# Large ribosomal subunit protein eL14B (RPL14B), Saccharomyces cerevisiae

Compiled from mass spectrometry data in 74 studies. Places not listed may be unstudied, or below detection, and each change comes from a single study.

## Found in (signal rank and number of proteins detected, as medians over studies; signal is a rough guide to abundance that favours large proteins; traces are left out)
  colonies | no. 310 of 2500 (1 study)
  cultured cells | no. 400 of 3000 (59 studies, middle half 120 to 870)

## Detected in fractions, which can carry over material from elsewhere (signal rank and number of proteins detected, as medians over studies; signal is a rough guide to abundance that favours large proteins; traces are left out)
  cultured cells, ribosomes | no. 48 of 1900 (1 study)
  cultured cells, chromatin | no. 260 of 4300 (2 studies, 200 to 320)
  cultured cells, mitochondria | no. 250 of 3300 (2 studies, 250 to 260)
  cultured cells, vacuoles | no. 230 of 2000 (1 study)
  cultured cells, insoluble fraction | no. 160 of 620 (1 study)

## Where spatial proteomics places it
  ribosome | yeast cells

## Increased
  0.45 mM H2O2 (15 min) vs untreated, monosome fraction, in sucrose gradient fractions of formaldehyde-crosslinked cytoplasmic extracts from Saccharomyces cerevisiae BY4741 cells: 3.4-fold (n=4)
  2 h recovery vs YPE growth, wild type, in Saccharomyces cerevisiae cells: 1.5-fold (n=3)

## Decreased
  nitrogen limitation (C/N 30) vs carbon limitation, in Saccharomyces cerevisiae chemostat cultures at dilution rate 0.2 per hour: 1.4-fold (n=2)
  nitrogen limitation (C/N 50) vs carbon limitation, in Saccharomyces cerevisiae chemostat cultures at dilution rate 0.2 per hour: 1.7-fold (n=2)
  10 h vs 0 h in sporulation medium, in diploid SK1 budding yeast cells: 1.6-fold (n=3)
  prior heat shock vs no heat shock, 1 h glucose starvation with antimycin A, in haploid Saccharomyces cerevisiae cells grown in SCD medium: 3.3-fold (n=4)

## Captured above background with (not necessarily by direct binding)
  Myc-tagged wild-type Stm1 pull-down vs control pull-down, in anti-Myc pull-downs from Saccharomyces cerevisiae cells: 15-fold (n=3)
  Myc-tagged N-terminal deletion Stm1 pull-down vs control pull-down, in anti-Myc pull-downs from Saccharomyces cerevisiae cells: 10-fold (n=3)
  Stm1 pull-down vs GFP control pull-down, in anti-c-Myc pull-downs from Saccharomyces cerevisiae cells treated with cycloheximide: 61-fold (n=3)
  Stm1 deltaIDR pull-down vs GFP control pull-down, in anti-c-Myc pull-downs from Saccharomyces cerevisiae cells treated with cycloheximide: 37-fold (n=3)
  Prp43-TAP pull-down vs untagged control pull-down, in TAP pull-downs from Saccharomyces cerevisiae BY4741 cells grown in YPD: 5.8-fold (n=4)